**Putative Lsm12 protein (C4B63_2g350) in Trypanosoma cruzi**

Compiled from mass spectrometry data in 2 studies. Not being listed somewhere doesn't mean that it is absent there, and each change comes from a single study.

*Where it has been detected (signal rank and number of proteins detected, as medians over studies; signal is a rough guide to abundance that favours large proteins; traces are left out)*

- trypomastigotes — #440 of 2300 (1 study)
- cultured cells (Trypanosoma cruzi with Rattus norvegicus) — #1800 of 3100 (1 study)
- cultured cells — #1800 of 3200 (1 study)